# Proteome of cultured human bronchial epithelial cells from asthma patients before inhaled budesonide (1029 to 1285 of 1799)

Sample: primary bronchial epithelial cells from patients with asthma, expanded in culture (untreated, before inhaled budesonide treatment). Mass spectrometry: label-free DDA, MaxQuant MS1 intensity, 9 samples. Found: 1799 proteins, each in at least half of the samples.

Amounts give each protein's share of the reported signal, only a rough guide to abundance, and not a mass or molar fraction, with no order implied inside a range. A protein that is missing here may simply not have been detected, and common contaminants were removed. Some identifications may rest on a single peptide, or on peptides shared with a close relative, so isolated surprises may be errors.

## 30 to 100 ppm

| gene | protein |
| --- | --- |
| ACOT9 | Acyl-coenzyme A thioesterase 9, mitochondrial |
| AGPS | Alkyldihydroxyacetonephosphate synthase, peroxisomal |
| AK1 | Adenylate kinase isoenzyme 1 |
| AKR1B15 | Aldo-keto reductase family 1 member B15 |
| AKR1C1/AKR1C3/AKR1C4 | Aldo-keto reductase family 1 member C1 |
| AKR1D1 | Aldo-keto reductase family 1 member D1 |
| ALPK1 | Alpha-protein kinase 1 |
| ALYREF | THO complex subunit 4 |
| AP1G1 | AP-1 complex subunit gamma-1 |
| AP3S1 | AP-3 complex subunit sigma-1 |
| API5 | Apoptosis inhibitor 5 |
| ARFIP1 | Arfaptin-1 |
| ARL6IP5 | PRA1 family protein 3 |
| ATP5ME | ATP synthase F(0) complex subunit e, mitochondrial |
| ATXN2L | Ataxin-2-like protein |
| BAIAP2 | BAR/IMD domain-containing adapter protein 2 |
| BBS7 | BBSome complex member BBS7 |
| BPNT1 | 3'(2'),5'-bisphosphate nucleotidase 1 |
| CA2 | Carbonic anhydrase 2 |
| CASP3 | Caspase-3 |
| CDC5L | Cell division cycle 5-like protein |
| CEP250 | Centrosome-associated protein CEP250 |
| CHMP4A | Charged multivesicular body protein 4a |
| CLIP1 | CAP-Gly domain-containing linker protein 1 |
| CLTA | Clathrin light chain A |
| COPB1 | Coatomer subunit beta |
| COPS3 | COP9 signalosome complex subunit 3 |
| COX5B | Cytochrome c oxidase subunit 5B, mitochondrial |
| CPNE3 | Copine-3 |
| CPSF6 | Cleavage and polyadenylation specificity factor subunit 6 |
| CRK | Adapter molecule crk |
| CRYZ | Quinone oxidoreductase |
| CTSZ | Cathepsin Z |
| DAD1 | Dolichyl-diphosphooligosaccharide--protein glycosyltransferase subunit DAD1 |
| DCTN3 | Dynactin subunit 3 |
| DDB1 | DNA damage-binding protein 1 |
| DDX19A | ATP-dependent RNA helicase DDX19A |
| DHRS7 | Dehydrogenase/reductase SDR family member 7 |
| DNAJB11 | DnaJ homolog subfamily B member 11 |
| DNAJC3 | DnaJ homolog subfamily C member 3 |
| DPP9 | Dipeptidyl peptidase 9 |
| DPYSL3 | Dihydropyrimidinase-related protein 3 |
| DSG3 | Desmoglein-3 |
| DTD1 | D-aminoacyl-tRNA deacylase 1 |
| ECHS1 | Enoyl-CoA hydratase, mitochondrial |
| ECPAS | Proteasome adapter and scaffold protein ECM29 |
| EFNB1 | Ephrin-B1 |
| EIF3I | Eukaryotic translation initiation factor 3 subunit I |
| EMC2 | ER membrane protein complex subunit 2 |
| EMD | Emerin |
| EPS8L2 | Epidermal growth factor receptor kinase substrate 8-like protein 2 |
| ERLIN2 | Erlin-2 |
| EXOSC10 | Exosome complex component 10 |
| FAM120A | Constitutive coactivator of PPAR-gamma-like protein 1 |
| GBE1 | 1,4-alpha-glucan-branching enzyme |
| GBP6 | Guanylate-binding protein 6 |
| GCLC | Glutamate--cysteine ligase catalytic subunit |
| GFUS | GDP-L-fucose synthase |
| GNS | N-acetylglucosamine-6-sulfatase |
| GOLIM4 | Golgi integral membrane protein 4 |
| GOPC | Golgi-associated PDZ and coiled-coil motif-containing protein |
| GPN1 | GPN-loop GTPase 1 |
| GSPT1 | Eukaryotic peptide chain release factor GTP-binding subunit ERF3A |
| GTF2F2 | General transcription factor IIF subunit 2 |
| H1-10 | Histone H1.10 |
| HK2 | Hexokinase-2 |
| HMGN4 | High mobility group nucleosome-binding domain-containing protein 4 |
| HP1BP3 | Heterochromatin protein 1-binding protein 3 |
| HSD17B12 | Very-long-chain 3-oxoacyl-CoA reductase |
| IKBIP | Inhibitor of nuclear factor kappa-B kinase-interacting protein |
| IPO4 | Importin-4 |
| IRGQ | Immunity-related GTPase family Q protein |
| ITPA | Inosine triphosphate pyrophosphatase |
| ITPR3 | Inositol 1,4,5-trisphosphate-gated calcium channel ITPR3 |
| KCTD12 | BTB/POZ domain-containing protein KCTD12 |
| LAMP1 | Lysosome-associated membrane glycoprotein 1 |
| LARP1 | La-related protein 1 |
| LEMD2 | LEM domain-containing protein 2 |
| LGMN | Legumain |
| LIN7C | Protein lin-7 homolog C |
| LRPAP1 | Alpha-2-macroglobulin receptor-associated protein |
| LRRC47 | Leucine-rich repeat-containing protein 47 |
| LSM3 | U6 snRNA-associated Sm-like protein LSm3 |
| LUZP1 | Leucine zipper protein 1 |
| MAP7 | Ensconsin |
| MARCKS | Myristoylated alanine-rich C-kinase substrate |
| MAT2B | Methionine adenosyltransferase 2 subunit beta |
| MCM3 | DNA replication licensing factor MCM3 |
| ME1 | NADP-dependent malic enzyme |
| MYH10 | Myosin-10 |
| MYH14 | Myosin-14 |
| NAA10/NAA11 | N-alpha-acetyltransferase 10 |
| NSUN2 | RNA cytosine C(5)-methyltransferase NSUN2 |
| NUFIP2 | FMR1-interacting protein NUFIP2 |
| NUMA1 | Nuclear mitotic apparatus protein 1 |
| NUP205 | Nuclear pore complex protein Nup205 |
| OXCT1 | Succinyl-CoA:3-ketoacid coenzyme A transferase 1, mitochondrial |
| PDHB | Pyruvate dehydrogenase E1 component subunit beta, mitochondrial |
| PDS5A | Sister chromatid cohesion protein PDS5 homolog A |
| PGM2 | Phosphopentomutase |
| PGP | Glycerol-3-phosphate phosphatase |
| PGRMC1 | Membrane-associated progesterone receptor component 1 |
| PICALM | Phosphatidylinositol-binding clathrin assembly protein |
| PNPT1 | Polyribonucleotide nucleotidyltransferase 1, mitochondrial |
| POR | NADPH--cytochrome P450 reductase |
| PPAN | Suppressor of SWI4 1 homolog |
| PPP1R13L | RelA-associated inhibitor |
| PPP1R14B | Protein phosphatase 1 regulatory subunit 14B |
| PRDX4 | Peroxiredoxin-4 |
| PRKAR2A | cAMP-dependent protein kinase type II-alpha regulatory subunit |
| PRPF6 | Pre-mRNA-processing factor 6 |
| PSMB1 | Proteasome subunit beta type-1 |
| PSMB2 | Proteasome subunit beta type-2 |
| PTGS2 | Prostaglandin G/H synthase 2 |
| PURA | Transcriptional activator protein Pur-alpha |
| PVR | Poliovirus receptor |
| RAB3GAP2 | Rab3 GTPase-activating protein non-catalytic subunit |
| RAB5A | Ras-related protein Rab-5A |
| RAP2C/RAP2B/RAP2A | Ras-related protein Rap-2c |
| RBX1 | E3 ubiquitin-protein ligase RBX1 |
| RGS10 | Regulator of G-protein signaling 10 |
| ROCK1 | Rho-associated protein kinase 1 |
| RPS12 | Small ribosomal subunit protein eS12 |
| SAE1 | SUMO-activating enzyme subunit 1 |
| SAR1A/SAR1B | Small COPII coat GTPase SAR1A |
| SART1 | U4/U6.U5 tri-snRNP-associated protein 1 |
| SART3 | Spliceosome associated factor 3, U4/U6 recycling protein |
| SEC11A/SEC11B | Signal peptidase complex catalytic subunit SEC11A |
| SEC14L2 | SEC14-like protein 2 |
| SEC24B | Protein transport protein Sec24B |
| SEPTIN8 | Septin-8 |
| SF3A3 | Splicing factor 3A subunit 3 |
| SF3B1 | Splicing factor 3B subunit 1 |
| SGPL1 | Sphingosine-1-phosphate lyase 1 |
| SH3BGRL | Adapter SH3BGRL |
| SLC25A13 | Electrogenic aspartate/glutamate antiporter SLC25A13, mitochondrial |
| SLIRP | SRA stem-loop-interacting RNA-binding protein, mitochondrial |
| SMC3 | Structural maintenance of chromosomes protein 3 |
| SMS | Spermine synthase |
| SNRPA1 | U2 small nuclear ribonucleoprotein A' |
| SNRPB/SNRPN | Small nuclear ribonucleoprotein-associated proteins B and B' |
| SNX2 | Sorting nexin-2 |
| SPINT2 | Kunitz-type protease inhibitor 2 |
| SRM | Spermidine synthase |
| SRP68 | Signal recognition particle subunit SRP68 |
| SRPRA | Signal recognition particle receptor subunit alpha |
| SRRM1 | Serine/arginine repetitive matrix protein 1 |
| SSR3 | Translocon-associated protein subunit gamma |
| STAT1 | Signal transducer and activator of transcription 1-alpha/beta |
| STK24 | Serine/threonine-protein kinase 24 |
| STOML2 | Stomatin-like protein 2, mitochondrial |
| SUB1 | Activated RNA polymerase II transcriptional coactivator p15 |
| SUCLG2 | Succinate--CoA ligase [GDP-forming] subunit beta, mitochondrial |
| TAF15 | TATA-binding protein-associated factor 2N |
| TCEA1 | Transcription elongation factor A protein 1 |
| TGM2 | Protein-glutamine gamma-glutamyltransferase 2 |
| TIGAR | Fructose-2,6-bisphosphatase TIGAR |
| TOMM70 | Mitochondrial import receptor subunit TOM70 |
| TP53I3 | Quinone oxidoreductase PIG3 |
| TWF2 | Twinfilin-2 |
| U2AF1 | Splicing factor U2AF 35 kDa subunit |
| UBE2G1 | Ubiquitin-conjugating enzyme E2 G1 |
| UBR4 | E3 ubiquitin-protein ligase UBR4 |
| UPP1 | Uridine phosphorylase 1 |
| VDAC3 | Non-selective voltage-gated ion channel VDAC3 |
| VPS26A | Vacuolar protein sorting-associated protein 26A |
| WDR5 | WD repeat-containing protein 5 |
| WNK1 | Serine/threonine-protein kinase WNK1 |
| XPOT | Exportin-T |
| ZC3H18 | Zinc finger CCCH domain-containing protein 18 |
| ZFP36L1 | mRNA decay activator protein ZFP36L1 |

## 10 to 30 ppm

| gene name | name |
| --- | --- |
| ACADVL | Very long-chain specific acyl-CoA dehydrogenase, mitochondrial |
| ACOT13 | Acyl-coenzyme A thioesterase 13 |
| ACTL6A | Actin-like protein 6A |
| ADSL | Adenylosuccinate lyase |
| AFDN | Afadin |
| AKR1A1 | Aldo-keto reductase family 1 member A1 |
| ARPC1A | Actin-related protein 2/3 complex subunit 1A |
| BLMH | Bleomycin hydrolase |
| CARM1 | Histone-arginine methyltransferase CARM1 |
| CCDC50 | Coiled-coil domain-containing protein 50 |
| CCDC6 | Coiled-coil domain-containing protein 6 |
| CD2AP | CD2-associated protein |
| CHD4 | Chromodomain-helicase-DNA-binding protein 4 |
| CMAS | N-acylneuraminate cytidylyltransferase |
| COL7A1 | Collagen alpha-1(VII) chain |
| COPS4 | COP9 signalosome complex subunit 4 |
| COPS5 | COP9 signalosome complex subunit 5 |
| CPNE1 | Copine-1 |
| DLG1 | Disks large homolog 1 |
| DNAJA1 | DnaJ homolog subfamily A member 1 |
| DPP3 | Dipeptidyl peptidase 3 |
| EIF4EBP2 | Eukaryotic translation initiation factor 4E-binding protein 2 |
| EIF5 | Eukaryotic translation initiation factor 5 |
| EMG1 | Ribosomal RNA small subunit methyltransferase NEP1 |
| EPS15L1 | Epidermal growth factor receptor substrate 15-like 1 |
| ESD | S-formylglutathione hydrolase |
| ESYT2 | Extended synaptotagmin-2 |
| ETF1 | Eukaryotic peptide chain release factor subunit 1 |
| FNTA | Protein farnesyltransferase/geranylgeranyltransferase type-1 subunit alpha |
| GNA11/GNA14/GNAQ | Guanine nucleotide-binding protein subunit alpha-11 |
| GOLM2 | Protein GOLM2 |
| H2BC21/H2BC3/H2BC17/… | Histone H2B type 2-E |
| HCFC1 | Host cell factor 1 |
| HEBP2 | Heme-binding protein 2 |
| HECTD1 | E3 ubiquitin-protein ligase HECTD1 |
| HNRNPA0 | Heterogeneous nuclear ribonucleoprotein A0 |
| HOMER3 | Homer protein homolog 3 |
| IL18 | Interleukin-18 |
| IMPA1 | Inositol monophosphatase 1 |
| LAMTOR4 | Ragulator complex protein LAMTOR4 |
| LRBA | Lipopolysaccharide-responsive and beige-like anchor protein |
| MAGED2 | Melanoma-associated antigen D2 |
| MAPK3 | Mitogen-activated protein kinase 3 |
| ME2 | NAD-dependent malic enzyme, mitochondrial |
| MYO1E | Unconventional myosin-Ie |
| NAMPT | Nicotinamide phosphoribosyltransferase |
| P4HA2 | Prolyl 4-hydroxylase subunit alpha-2 |
| PACSIN2 | Protein kinase C and casein kinase substrate in neurons protein 2 |
| PACSIN3 | Protein kinase C and casein kinase substrate in neurons protein 3 |
| PAWR | PRKC apoptosis WT1 regulator protein |
| PDLIM2 | PDZ and LIM domain protein 2 |
| PFKL | ATP-dependent 6-phosphofructokinase, liver type |
| PKP2 | Plakophilin-2 |
| PNO1 | RNA-binding protein PNO1 |
| PPP1R12A | Protein phosphatase 1 regulatory subunit 12A |
| PPP4R1 | Serine/threonine-protein phosphatase 4 regulatory subunit 1 |
| PRXL2A | Peroxiredoxin-like 2A |
| PSMA4 | Proteasome subunit alpha type-4 |
| PTPN1 | Tyrosine-protein phosphatase non-receptor type 1 |
| PTPRF | Receptor-type tyrosine-protein phosphatase F |
| PURB | Transcriptional regulator protein Pur-beta |
| RABGGTB | Geranylgeranyl transferase type-2 subunit beta |
| RAC2 | Ras-related C3 botulinum toxin substrate 2 |
| RANBP2 | E3 SUMO-protein ligase RanBP2 |
| RBM14 | RNA-binding protein 14 |
| SCAMP3 | Secretory carrier-associated membrane protein 3 |
| SLC35B2 | Adenosine 3'-phospho 5'-phosphosulfate transporter 1 |
| SON | Protein SON |
| SORD | Sorbitol dehydrogenase |
| SUMO1 | Small ubiquitin-related modifier 1 |
| TBC1D2 | TBC1 domain family member 2A |
| TFG | Protein TFG |
| TJP1 | Tight junction protein 1 |
| TMA7 | Translation machinery-associated protein 7 |
| TP53BP1 | TP53-binding protein 1 |
| TUBG2/TUBG1 | Tubulin gamma-2 chain |
| TYK2 | Non-receptor tyrosine-protein kinase TYK2 |
| UBAP2 | Ubiquitin-associated protein 2 |
| UBQLN2 | Ubiquilin-2 |
| UGGT1 | UDP-glucose:glycoprotein glucosyltransferase 1 |
| VBP1 | Prefoldin subunit 3 |
| VTA1 | Vacuolar protein sorting-associated protein VTA1 homolog |
| WASHC2C/WASHC2A | WASH complex subunit 2C |
| WDR43 | WD repeat-containing protein 43 |
| YAP1 | Transcriptional coactivator YAP1 |
| ZMPSTE24 | CAAX prenyl protease 1 homolog |